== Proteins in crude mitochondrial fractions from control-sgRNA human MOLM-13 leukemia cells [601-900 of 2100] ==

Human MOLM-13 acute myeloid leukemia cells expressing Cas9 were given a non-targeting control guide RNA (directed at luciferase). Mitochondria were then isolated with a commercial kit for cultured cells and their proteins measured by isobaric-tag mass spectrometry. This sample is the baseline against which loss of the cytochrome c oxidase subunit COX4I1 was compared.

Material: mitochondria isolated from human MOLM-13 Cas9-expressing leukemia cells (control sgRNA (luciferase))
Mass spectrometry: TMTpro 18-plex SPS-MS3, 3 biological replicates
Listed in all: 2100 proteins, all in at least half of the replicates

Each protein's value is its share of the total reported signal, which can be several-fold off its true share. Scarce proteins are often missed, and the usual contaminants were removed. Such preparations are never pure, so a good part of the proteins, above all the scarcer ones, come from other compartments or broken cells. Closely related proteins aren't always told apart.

rank	gene	accession	protein_name	abundance (ppm)	known_location
601	AK3	Q9UIJ7	GTP:AMP phosphotransferase AK3, mitochondrial	510	mitochondrion
602	XPOT	O43592	Exportin-T	510	nucleus and cytoplasm
603	LPCAT1	Q8NF37	Lysophosphatidylcholine acyltransferase 1	510	endoplasmic reticulum and Golgi
604	UQCRB	P14927	Cytochrome b-c1 complex subunit 7	510	mitochondrion
605	ETHE1	O95571	Persulfide dioxygenase ETHE1, mitochondrial	510	cytoplasm and nucleus
606	NUP205	Q92621	Nuclear pore complex protein Nup205	510	nucleus and nuclear pore complex
607	TPT1	P13693	Translationally-controlled tumor protein	510	cytoplasm
608	MRPS9	P82933	Small ribosomal subunit protein uS9m	510	mitochondrion
609	SAFB	Q15424	Scaffold attachment factor B1	510	nucleus
610	ACADS	P16219	Short-chain specific acyl-CoA dehydrogenase, mitochondrial	510	mitochondrion
611	NUP93	Q8N1F7	Nuclear pore complex protein Nup93	510	nucleus and nuclear pore complex
612	NDUFB4	O95168	NADH dehydrogenase [ubiquinone] 1 beta subcomplex subunit 4	510	mitochondrion
613	TAOK3	Q9H2K8	Serine/threonine-protein kinase TAO3	510	cytoplasm and cell membrane
614	AASDHPPT	Q9NRN7	L-aminoadipate-semialdehyde dehydrogenase-phosphopantetheinyl transferase	500	cytoplasm and cytosol
615	TUBA4A	P68366	Tubulin alpha-4A chain	500	cytoplasm and cytoskeleton
616	SRPRA	P08240	Signal recognition particle receptor subunit alpha	500	endoplasmic reticulum
617	BUB3	O43684	Mitotic checkpoint protein BUB3	500	nucleus and chromosome
618	SSB	P05455	Lupus La protein	500	nucleus
619	DKC1	O60832	H/ACA ribonucleoprotein complex subunit DKC1	500	nucleus and nucleolus
620	AGPS	O00116	Alkyldihydroxyacetonephosphate synthase, peroxisomal	500	peroxisome
621	PDCD11	Q14690	Protein RRP5 homolog	500	nucleus and nucleolus
622	PRDX5	P30044	Peroxiredoxin-5, mitochondrial	500	mitochondrion and cytoplasm
623	M6PR	P20645	Cation-dependent mannose-6-phosphate receptor	500	lysosome
624	TSPO	P30536	Translocator protein	500	mitochondrion
625	CYB5R1	Q9UHQ9	NADH-cytochrome b5 reductase 1	500	membrane
626	ABCB7	O75027	Iron-sulfur clusters transporter ABCB7, mitochondrial	500	mitochondrion
627	ARHGAP15	Q53QZ3	Rho GTPase-activating protein 15	500	cytoplasm and membrane
628	MTIF2	P46199	Translation initiation factor IF-2, mitochondrial	500	mitochondrion
629	STK10	O94804	Serine/threonine-protein kinase 10	490	cell membrane
630	ASS1	P00966	Argininosuccinate synthase	490	cytoplasm and cytosol
631	GPI	P06744	Glucose-6-phosphate isomerase	490	cytoplasm and secreted
632	RSL1D1	O76021	Ribosomal L1 domain-containing protein 1	490	nucleus and nucleolus
633	SSBP1	Q04837	Single-stranded DNA-binding protein, mitochondrial	490	mitochondrion
634	ARL8B	Q9NVJ2	ADP-ribosylation factor-like protein 8B	490	late endosome membrane and lysosome
635	ZC3HAV1	Q7Z2W4	Zinc finger CCCH-type antiviral protein 1	490	cytoplasm and nucleus
636	CPT2	P23786	Carnitine O-palmitoyltransferase 2, mitochondrial	490	mitochondrion
637	GTPBP10	A4D1E9	GTP-binding protein 10	490	nucleus and nucleolus
638	DNAJA3	Q96EY1	DnaJ homolog subfamily A member 3, mitochondrial	490	mitochondrion and cytoplasm
639	SMARCC1	Q92922	SWI/SNF complex subunit SMARCC1	490	nucleus and cytoplasm
640	CD70	P32970	CD70 antigen	490	cell membrane
641	SRSF6	Q13247	Serine/arginine-rich splicing factor 6	490	nucleus
642	EPB41L3	Q9Y2J2	Band 4.1-like protein 3	490	cytoplasm and cytoskeleton
643	NME1	P15531	Nucleoside diphosphate kinase A	490	cytoplasm and nucleus
644	PRDX6	P30041	Peroxiredoxin-6	490	cytoplasm and lysosome
645	GNAS	Q5JWF2	Guanine nucleotide-binding protein G(s) subunit alpha isoforms XLas	490	cell membrane and apical cell membrane
646	MRPL22	Q9NWU5	Large ribosomal subunit protein uL22m	490	mitochondrion
647	AP1B1	Q10567	AP-1 complex subunit beta-1	480	Golgi and cytoplasmic vesicle
648	DHX15	O43143	ATP-dependent RNA helicase DHX15	480	nucleus and nucleolus
649	TXN	P10599	Thioredoxin	480	nucleus and cytoplasm
650	PEX11B	O96011	Peroxisomal membrane protein 11B	480	peroxisome
651	ITGA4	P13612	Integrin alpha-4	480	membrane
652	MPV17	P39210	Mitochondrial inner membrane protein Mpv17	480	mitochondrion
653	DDX6	P26196	Probable ATP-dependent RNA helicase DDX6	480	cytoplasm and p-body
654	CSK	P41240	Tyrosine-protein kinase CSK	480	cytoplasm and cell membrane
655	ATP5MJ	P56378	ATP synthase F(0) complex subunit j, mitochondrial	480	mitochondrion
656	NDUFC2	O95298	NADH dehydrogenase [ubiquinone] 1 subunit C2	480	mitochondrion
657	CRYZ	Q08257	Quinone oxidoreductase	480	cytoplasm
658	MDH1	P40925	Malate dehydrogenase, cytoplasmic	480	cytoplasm and cytosol
659	ARPC5	O15511	Actin-related protein 2/3 complex subunit 5	480	cytoplasm and cytoskeleton
660	MRPS31	Q92665	Small ribosomal subunit protein mS31	480	mitochondrion
661	RAB14	P61106	Ras-related protein Rab-14	480	recycling endosome and early endosome membrane
662	FUS	P35637	RNA-binding protein FUS	480	nucleus
663	FDXR	P22570	NADPH:adrenodoxin oxidoreductase, mitochondrial	480	mitochondrion
664	PCYOX1	Q9UHG3	Prenylcysteine oxidase 1	470	lysosome
665	WASHC4	Q2M389	WASH complex subunit 4	470	early endosome
666	TTLL12	Q14166	Tubulin--tyrosine ligase-like protein 12	470	cytoplasm and midbody
667	MCCC2	Q9HCC0	Methylcrotonoyl-CoA carboxylase beta chain, mitochondrial	470	mitochondrion
668	CLPP	Q16740	ATP-dependent Clp protease proteolytic subunit, mitochondrial	470	mitochondrion
669	HK2	P52789	Hexokinase-2	470	mitochondrion and cytoplasm
670	PSMC5	P62195	26S proteasome regulatory subunit 8	470	cytoplasm and nucleus
671	SCARB1	Q8WTV0	Scavenger receptor class B member 1	470	cell membrane and membrane
672	SFXN1	Q9H9B4	Sideroflexin-1	470	mitochondrion
673	ASPH	Q12797	Aspartyl/asparaginyl beta-hydroxylase	470	endoplasmic reticulum and sarcoplasmic reticulum membrane
674	HPCAL1	P37235	Hippocalcin-like protein 1	470	membrane
675	GTPBP4	Q9BZE4	GTP-binding protein 4	470	nucleus and nucleolus
676	FLNC	Q14315	Filamin-C	470	cytoplasm and membrane
677	ITGAM	P11215	Integrin alpha-M	470	cell membrane and membrane raft
678	MICAL1	Q8TDZ2	[F-actin]-monooxygenase MICAL1	470	cytoplasm and cytoskeleton
679	PDIA4	P13667	Protein disulfide-isomerase A4	470	endoplasmic reticulum and melanosome
680	NOP2	P46087	28S rRNA (cytosine(4447)-C(5))-methyltransferase	470	nucleus and nucleolus
681	NDUFB9	Q9Y6M9	NADH dehydrogenase [ubiquinone] 1 beta subcomplex subunit 9	470	mitochondrion
682	PSMD12	O00232	26S proteasome non-ATPase regulatory subunit 12	470	
683	TPI1	P60174	Triosephosphate isomerase	460	cytoplasm
684	HM13	Q8TCT9	Signal peptide peptidase	460	endoplasmic reticulum and membrane
685	RPL31	P62899	Large ribosomal subunit protein eL31	460	cytoplasm
686	RPL29	P47914	Large ribosomal subunit protein eL29	460	cytoplasm
687	RTCB	Q9Y3I0	RNA-splicing ligase RtcB homolog	460	nucleus and cytoplasm
688	TMEM70	Q9BUB7	Transmembrane protein 70, mitochondrial	460	mitochondrion
689	CYFIP1	Q7L576	Cytoplasmic FMR1-interacting protein 1	460	cytoplasm and perinuclear region
690	PSMD4	P55036	26S proteasome non-ATPase regulatory subunit 4	460	
691	ACSL3	O95573	Fatty acid CoA ligase Acsl3	460	mitochondrion and peroxisome
692	KHSRP	Q92945	Far upstream element-binding protein 2	460	nucleus and cytoplasm
693	PSMA1	P25786	Proteasome subunit alpha type-1	460	cytoplasm and nucleus
694	TRA2B	P62995	Transformer-2 protein homolog beta	460	nucleus
695	DNAJC11	Q9NVH1	DnaJ homolog subfamily C member 11	460	mitochondrion
696	RAP1B	P61224	Ras-related protein Rap-1b	450	cell membrane and cytoplasm
697	B2M	P61769	Beta-2-microglobulin	450	secreted and cell surface
698	MTHFD1L	Q6UB35	Monofunctional C1-tetrahydrofolate synthase, mitochondrial	450	mitochondrion
699	CPM	P14384	Carboxypeptidase M	450	cell membrane
700	SRM	P19623	Spermidine synthase	450	
701	ATP6V0D1	P61421	V-type proton ATPase subunit d 1	450	membrane and lysosome
702	BRI3BP	Q8WY22	BRI3-binding protein	450	mitochondrion
703	PSMC6	P62333	26S proteasome regulatory subunit 10B	450	cytoplasm and nucleus
704	RPL30	P62888	Large ribosomal subunit protein eL30	450	cytoplasm
705	CSDE1	O75534	Cold shock domain-containing protein E1	450	cytoplasm and stress granule
706	RPL35A	P18077	Large ribosomal subunit protein eL33	450	cytoplasm
707	STX4	Q12846	Syntaxin-4	450	cell membrane and cell projection
708	ETF1	P62495	Eukaryotic peptide chain release factor subunit 1	440	cytoplasm
709	PDE12	Q6L8Q7	2',5'-phosphodiesterase 12	440	mitochondrion
710	PFAS	O15067	Phosphoribosylformylglycinamidine synthase	440	cytoplasm
711	MYO1F	O00160	Unconventional myosin-If	440	
712	PDS5A	Q29RF7	Sister chromatid cohesion protein PDS5 homolog A	440	nucleus
713	FBL	P22087	rRNA 2'-O-methyltransferase fibrillarin	440	nucleus and nucleolus
714	SLC25A13	Q9UJS0	Electrogenic aspartate/glutamate antiporter SLC25A13, mitochondrial	440	mitochondrion
715	TAPBP	O15533	Tapasin	440	endoplasmic reticulum
716	RBM4B	Q9BQ04	RNA-binding protein 4B	440	nucleus and nucleolus
717	LMNB2	Q03252	Lamin-B2	440	nucleus
718	ALDH9A1	P49189	4-trimethylaminobutyraldehyde dehydrogenase	440	cytoplasm and cytosol
719	LAMP1	P11279	Lysosome-associated membrane glycoprotein 1	440	lysosome and endosome membrane
720	MRPL9	Q9BYD2	Large ribosomal subunit protein bL9m	440	mitochondrion
721	EIF4G2	P78344	Eukaryotic translation initiation factor 4 gamma 2	440	
722	ZMPSTE24	O75844	CAAX prenyl protease 1 homolog	440	endoplasmic reticulum and nucleus
723	RANBP2	P49792	E3 SUMO-protein ligase RanBP2	430	nucleus and nuclear pore complex
724	TRIM25	Q14258	E3 ubiquitin/ISG15 ligase TRIM25	430	cytoplasm and stress granule
725	VPS29	Q9UBQ0	Vacuolar protein sorting-associated protein 29	430	cytoplasm and membrane
726	NT5DC3	Q86UY8	5'-nucleotidase domain-containing protein 3	430	
727	COQ8A	Q8NI60	Atypical kinase COQ8A, mitochondrial	430	mitochondrion
728	RPL36A	P83881	Large ribosomal subunit protein eL42	430	cytoplasm
729	DARS2	Q6PI48	Aspartate--tRNA ligase, mitochondrial	430	mitochondrion
730	COX7C	P15954	Cytochrome c oxidase subunit 7C, mitochondrial	430	mitochondrion
731	RPL8	P62917	Large ribosomal subunit protein uL2	430	cytoplasm
732	HDHD5	Q9BXW7	Haloacid dehalogenase-like hydrolase domain-containing 5	430	
733	LUC7L2	Q9Y383	Putative RNA-binding protein Luc7-like 2	430	nucleus and nucleoplasm
734	KHDRBS1	Q07666	KH domain-containing, RNA-binding, signal transduction-associated protein 1	430	nucleus and cytoplasm
735	RBMX	P38159	RNA-binding motif protein, X chromosome	430	nucleus
736	MTX2	O75431	Metaxin-2	430	mitochondrion
737	RPS10	P46783	Small ribosomal subunit protein eS10	430	cytoplasm and nucleus
738	RASAL3	Q86YV0	RAS protein activator like-3	430	cytoplasm and cell cortex
739	NCAPG	Q9BPX3	Condensin complex subunit 3	430	nucleus and cytoplasm
740	GET3	O43681	ATPase GET3	430	cytoplasm and endoplasmic reticulum
741	IPO7	O95373	Importin-7	430	cytoplasm and nucleus
742	EDC4	Q6P2E9	Enhancer of mRNA-decapping protein 4	430	cytoplasm and p-body
743	CAND1	Q86VP6	Cullin-associated NEDD8-dissociated protein 1	430	cytoplasm and nucleus
744	MRPL37	Q9BZE1	Large ribosomal subunit protein mL37	430	mitochondrion
745	COX5A	P20674	Cytochrome c oxidase subunit 5A, mitochondrial	430	mitochondrion
746	MTDH	Q86UE4	Protein LYRIC	420	endoplasmic reticulum and nucleus
747	IDH3A	P50213	Isocitrate dehydrogenase [NAD] subunit alpha, mitochondrial	420	mitochondrion
748	SARS1	P49591	Serine--tRNA ligase, cytoplasmic	420	cytoplasm and nucleus
749	MRPL38	Q96DV4	Large ribosomal subunit protein mL38	420	mitochondrion
750	EPHX1	P07099	Epoxide hydrolase 1	420	microsome membrane and endoplasmic reticulum
751	PTBP1	P26599	Polypyrimidine tract-binding protein 1	420	nucleus
752	CALU	O43852	Calumenin	420	endoplasmic reticulum and Golgi
753	DIS3	Q9Y2L1	Exosome complex exonuclease RRP44	420	cytoplasm and nucleus
754	SLIRP	Q9GZT3	SRA stem-loop-interacting RNA-binding protein, mitochondrial	420	mitochondrion and nucleus
755	MRPS27	Q92552	Small ribosomal subunit protein mS27	420	cytoplasm and mitochondrion
756	TAF15	Q92804	TATA-binding protein-associated factor 2N	420	nucleus and cytoplasm
757	SCO2	O43819	Protein SCO2 homolog, mitochondrial	420	mitochondrion
758	RPL11	P62913	Large ribosomal subunit protein uL5	420	nucleus and nucleolus
759	RPL15	P61313	Large ribosomal subunit protein eL15	420	cytoplasm
760	SMAD4	Q13485	Mothers against decapentaplegic homolog 4	420	cytoplasm and nucleus
761	MRPL4	Q9BYD3	Large ribosomal subunit protein uL4m	420	mitochondrion
762	ETFDH	Q16134	Electron transfer flavoprotein-ubiquinone oxidoreductase, mitochondrial	420	mitochondrion
763	CYB5B	O43169	Cytochrome b5 type B	420	mitochondrion
764	MRPL28	Q13084	Large ribosomal subunit protein bL28m	420	mitochondrion
765	NASP	P49321	Nuclear autoantigenic sperm protein	410	cytoplasm and nucleus
766	CISD1	Q9NZ45	CDGSH iron-sulfur domain-containing protein 1	410	mitochondrion
767	MRPL45	Q9BRJ2	Large ribosomal subunit protein mL45	410	mitochondrion
768	SNX27	Q96L92	Sorting nexin-27	410	early endosome membrane and cytoplasm
769	TPM4	P67936	Tropomyosin alpha-4 chain	410	cytoplasm and cytoskeleton
770	THEM6	Q8WUY1	Protein THEM6	410	secreted
771	MRPL27	Q9P0M9	Large ribosomal subunit protein bL27m	410	mitochondrion
772	CAPZA1	P52907	F-actin-capping protein subunit alpha-1	410	cytoplasm and cytoskeleton
773	CLPX	O76031	ATP-dependent clpX-like chaperone, mitochondrial	410	mitochondrion
774	NOP58	Q9Y2X3	Nucleolar protein 58	410	nucleus and nucleolus
775	VAPA	Q9P0L0	Vesicle-associated membrane protein-associated protein A	410	endoplasmic reticulum and cell membrane
776	DHX30	Q7L2E3	ATP-dependent RNA helicase DHX30	410	cytoplasm and mitochondrion
777	TRIM21	P19474	E3 ubiquitin-protein ligase TRIM21	410	cytoplasm and cytoplasmic vesicle
778	HCLS1	P14317	Hematopoietic lineage cell-specific protein	410	membrane and cytoplasm
779	AP3S1	Q92572	AP-3 complex subunit sigma-1	410	Golgi and cytoplasmic vesicle membrane
780	ABHD16A	O95870	Phosphatidylserine lipase ABHD16A	410	membrane
781	ADGRE5	P48960	Adhesion G protein-coupled receptor E5	410	cell membrane and secreted
782	MCU	Q8NE86	Calcium uniporter protein, mitochondrial	410	mitochondrion
783	EHD1	Q9H4M9	EH domain-containing protein 1	410	recycling endosome membrane and early endosome membrane
784	MAPK1	P28482	Mitogen-activated protein kinase 1	410	cytoplasm and cytoskeleton
785	TRMT1	Q9NXH9	tRNA (guanine(26)-N(2))-dimethyltransferase	400	mitochondrion and nucleus
786	RPL27	P61353	Large ribosomal subunit protein eL27	400	cytoplasm and cytosol
787	SMU1	Q2TAY7	WD40 repeat-containing protein SMU1	400	cytoplasm and nucleus
788	CYRIB	Q9NUQ9	CYFIP-related Rac1 interactor B	400	membrane and mitochondrion
789	PPP2R2A	P63151	Serine/threonine-protein phosphatase 2A 55 kDa regulatory subunit B alpha isoform	400	
790	SERBP1	Q8NC51	SERPINE1 mRNA-binding protein 1	400	cytoplasm and nucleus
791	SCAMP3	O14828	Secretory carrier-associated membrane protein 3	400	membrane
792	DAZAP1	Q96EP5	DAZ-associated protein 1	400	cytoplasm and nucleus
793	ECHDC1	Q9NTX5	Ethylmalonyl-CoA decarboxylase	400	cytoplasm and cytosol
794	EIF2S3	P41091	Eukaryotic translation initiation factor 2 subunit 3	400	cytoplasm and cytosol
795	NDUFA12	Q9UI09	NADH dehydrogenase [ubiquinone] 1 alpha subcomplex subunit 12	400	mitochondrion
796	MTHFD2	P13995	Bifunctional methylenetetrahydrofolate dehydrogenase/cyclohydrolase, mitochondrial	400	mitochondrion
797	EIF5	P55010	Eukaryotic translation initiation factor 5	400	cytoplasm
798	PI4K2A	Q9BTU6	Phosphatidylinositol 4-kinase type 2-alpha	400	Golgi and membrane raft
799	LAP3	P28838	Cytosol aminopeptidase	400	cytoplasm
800	FKBP4	Q02790	Peptidyl-prolyl cis-trans isomerase FKBP4	400	cytoplasm and cytosol
801	CACYBP	Q9HB71	Calcyclin-binding protein	400	nucleus and cytoplasm
802	ITPA	Q9BY32	Inosine triphosphate pyrophosphatase	400	cytoplasm
803	CNP	P09543	2',3'-cyclic-nucleotide 3'-phosphodiesterase	400	membrane and melanosome
804	RPL35	P42766	Large ribosomal subunit protein uL29	400	cytoplasm
805	TST	Q16762	Thiosulfate sulfurtransferase	390	mitochondrion
806	PALS2	Q9NZW5	Protein PALS2	390	membrane
807	UBE2I	P63279	SUMO-conjugating enzyme UBC9	390	nucleus and cytoplasm
808	SOD2	P04179	Superoxide dismutase [Mn], mitochondrial	390	mitochondrion
809	NDUFAF4	Q9P032	NADH dehydrogenase [ubiquinone] 1 alpha subcomplex assembly factor 4	390	mitochondrion and membrane
810	MRPL47	Q9HD33	Large ribosomal subunit protein uL29m	390	mitochondrion
811	DEK	P35659	Protein DEK	390	nucleus
812	USO1	O60763	General vesicular transport factor p115	390	cytoplasm and cytosol
813	NME2	P22392	Nucleoside diphosphate kinase B	390	cytoplasm and cell projection
814	NAXE	Q8NCW5	NAD(P)H-hydrate epimerase	390	mitochondrion and secreted
815	OXCT1	P55809	Succinyl-CoA:3-ketoacid coenzyme A transferase 1, mitochondrial	390	mitochondrion
816	ACTR1A	P61163	Alpha-centractin	380	cytoplasm and cytoskeleton
817	PLCG2	P16885	1-phosphatidylinositol 4,5-bisphosphate phosphodiesterase gamma-2	380	membrane raft
818	MRPL40	Q9NQ50	Large ribosomal subunit protein mL40	380	mitochondrion
819	NAPA	P54920	Alpha-soluble NSF attachment protein	380	cell membrane
820	DCPS	Q96C86	m7GpppX diphosphatase	380	cytoplasm and nucleus
821	EIF1AX	P47813	Eukaryotic translation initiation factor 1A, X-chromosomal	380	cytoplasm
822	P4HA1	P13674	Prolyl 4-hydroxylase subunit alpha-1	380	endoplasmic reticulum
823	EIF3D	O15371	Eukaryotic translation initiation factor 3 subunit D	380	cytoplasm
824	PUF60	Q9UHX1	Poly(U)-binding-splicing factor PUF60	380	nucleus
825	HUWE1	Q7Z6Z7	E3 ubiquitin-protein ligase HUWE1	380	cytoplasm and nucleus
826	RAB27A	P51159	Ras-related protein Rab-27A	380	membrane and melanosome
827	AARS2	Q5JTZ9	Alanine--tRNA ligase, mitochondrial	380	mitochondrion
828	GMFG	O60234	Glia maturation factor gamma	380	
829	TPP1	O14773	Tripeptidyl-peptidase 1	380	lysosome and melanosome
830	TMEM205	Q6UW68	Transmembrane protein 205	380	membrane
831	DDX46	Q7L014	Probable ATP-dependent RNA helicase DDX46	380	nucleus and cajal body
832	ARF5	P84085	ADP-ribosylation factor 5	380	Golgi and cytoplasm
833	RPS17	P08708	Small ribosomal subunit protein eS17	380	cytoplasm and nucleus
834	MRPL19	P49406	Large ribosomal subunit protein bL19m	380	mitochondrion
835	STOM	P27105	Stomatin	380	cell membrane and cytoplasm
836	CEPT1	Q9Y6K0	Choline/ethanolaminephosphotransferase 1	380	endoplasmic reticulum and nucleus
837	SMC3	Q9UQE7	Structural maintenance of chromosomes protein 3	380	nucleus and chromosome
838	GMPS	P49915	GMP synthase [glutamine-hydrolyzing]	380	cytoplasm and cytosol
839	EIF3F	O00303	Eukaryotic translation initiation factor 3 subunit F	370	cytoplasm
840	TMCO1	Q9UM00	Calcium load-activated calcium channel	370	endoplasmic reticulum and Golgi
841	GAK	O14976	Cyclin-G-associated kinase	370	cytoplasm and perinuclear region
842	DNAJC19	Q96DA6	Mitochondrial import inner membrane translocase subunit TIM14	370	mitochondrion
843	BAZ1B	Q9UIG0	Tyrosine-protein kinase BAZ1B	370	nucleus
844	PSMD3	O43242	26S proteasome non-ATPase regulatory subunit 3	370	
845	KIAA0930	Q6ICG6	Uncharacterized protein KIAA0930	370	
846	SNRPG	P62308	Small nuclear ribonucleoprotein G	370	cytoplasm and cytosol
847	TFB1M	Q8WVM0	Dimethyladenosine transferase 1, mitochondrial	370	mitochondrion
848	MRPL13	Q9BYD1	Large ribosomal subunit protein uL13m	370	mitochondrion
849	CRAT	P43155	Carnitine O-acetyltransferase	370	endoplasmic reticulum and peroxisome
850	SF3B3	Q15393	Splicing factor 3B subunit 3	370	nucleus
851	STRAP	Q9Y3F4	Serine-threonine kinase receptor-associated protein	370	cytoplasm and nucleus
852	NUP107	P57740	Nuclear pore complex protein Nup107	370	nucleus and nuclear pore complex
853	BTK	Q06187	Tyrosine-protein kinase BTK	370	cytoplasm and cell membrane
854	SMARCA5	O60264	SWI/SNF-related matrix-associated actin-dependent regulator of chromatin subfamily A member 5	370	nucleus and chromosome
855	ARF4	P18085	ADP-ribosylation factor 4	370	Golgi and membrane
856	RECQL	P46063	ATP-dependent DNA helicase Q1	370	nucleus
857	UBTF	P17480	Nucleolar transcription factor 1	370	nucleus and nucleolus
858	TM9SF2	Q99805	Transmembrane 9 superfamily member 2	370	endosome membrane and Golgi
859	NDUFB6	O95139	NADH dehydrogenase [ubiquinone] 1 beta subcomplex subunit 6	370	mitochondrion
860	OTUB1	Q96FW1	Ubiquitin thioesterase OTUB1	370	cytoplasm
861	SLC16A1	P53985	Monocarboxylate transporter 1	370	cell membrane and basolateral cell membrane
862	ITPR1	Q14643	Inositol 1,4,5-trisphosphate-gated calcium channel ITPR1	360	endoplasmic reticulum and cytoplasmic vesicle
863	GATM	P50440	Glycine amidinotransferase, mitochondrial	360	mitochondrion and cytoplasm
864	PFKL	P17858	ATP-dependent 6-phosphofructokinase, liver type	360	cytoplasm
865	HNRNPA3	P51991	Heterogeneous nuclear ribonucleoprotein A3	360	nucleus
866	PYCR1	P32322	Pyrroline-5-carboxylate reductase 1, mitochondrial	360	mitochondrion
867	ATP6V1C1	P21283	V-type proton ATPase subunit C 1	360	cytoplasmic vesicle and secretory vesicle
868	ERLIN2	O94905	Erlin-2	360	endoplasmic reticulum
869	ALDH3A2	P51648	Aldehyde dehydrogenase family 3 member A2	360	microsome membrane and endoplasmic reticulum
870	MYO6	Q9UM54	Unconventional myosin-VI	360	Golgi and nucleus
871	LAMP2	P13473	Lysosome-associated membrane glycoprotein 2	360	lysosome and endosome membrane
872	KCNAB2	Q13303	Voltage-gated potassium channel subunit beta-2	360	cytoplasm and membrane
873	ATP2B1	P20020	Plasma membrane calcium-transporting ATPase 1	360	cell membrane and basolateral cell membrane
874	CHD4	Q14839	Chromodomain-helicase-DNA-binding protein 4	360	nucleus and cytoplasm
875	VPS18	Q9P253	Vacuolar protein sorting-associated protein 18 homolog	360	late endosome membrane and lysosome
876	MRPS7	Q9Y2R9	Small ribosomal subunit protein uS7m	360	mitochondrion
877	MYBBP1A	Q9BQG0	Myb-binding protein 1A	360	cytoplasm and nucleus
878	RPL34	P49207	Large ribosomal subunit protein eL34	360	cytoplasm and cytosol
879	ECI1	P42126	Enoyl-CoA delta isomerase 1, mitochondrial	360	mitochondrion
880	MRPL16	Q9NX20	Large ribosomal subunit protein uL16m	360	mitochondrion
881	RPS26	P62854	Small ribosomal subunit protein eS26	360	cytoplasm and cytosol
882	CARS2	Q9HA77	Probable cysteine--tRNA ligase, mitochondrial	360	mitochondrion
883	PABPC4	Q13310	Polyadenylate-binding protein 4	360	cytoplasm
884	NDUFA7	O95182	NADH dehydrogenase [ubiquinone] 1 alpha subcomplex subunit 7	360	mitochondrion
885	SUB1	P53999	Activated RNA polymerase II transcriptional coactivator p15	360	nucleus
886	NIPSNAP2	O75323	Protein NipSnap homolog 2	360	mitochondrion
887	MTPAP	Q9NVV4	Poly(A) RNA polymerase, mitochondrial	360	cytoplasm and mitochondrion
888	NDUFS5	O43920	NADH dehydrogenase [ubiquinone] iron-sulfur protein 5	360	mitochondrion
889	SLC2A3	P11169	Solute carrier family 2, facilitated glucose transporter member 3	360	cell membrane and perikaryon
890	TIMM21	Q9BVV7	Mitochondrial import inner membrane translocase subunit Tim21	350	mitochondrion
891	FASTKD1	Q53R41	FAST kinase domain-containing protein 1, mitochondrial	350	mitochondrion
892	METAP1	P53582	Methionine aminopeptidase 1	350	cytoplasm
893	UQCC2	Q9BRT2	Ubiquinol-cytochrome c reductase complex assembly factor 2	350	mitochondrion
894	ATP2B4	P23634	Plasma membrane calcium-transporting ATPase 4	350	cell membrane and cell projection
895	PLOD3	O60568	Multifunctional procollagen lysine hydroxylase and glycosyltransferase LH3	350	rough endoplasmic reticulum and endoplasmic reticulum
896	CDK5RAP3	Q96JB5	CDK5 regulatory subunit-associated protein 3	350	endoplasmic reticulum and cytoplasm
897	RAD50	Q92878	DNA repair protein RAD50	350	nucleus and chromosome
898	ARMC6	Q6NXE6	Armadillo repeat-containing protein 6	350	
899	ARPC4	P59998	Actin-related protein 2/3 complex subunit 4	350	cytoplasm and cytoskeleton
900	LRRC8C	Q8TDW0	Volume-regulated anion channel subunit LRRC8C	350	cell membrane and endoplasmic reticulum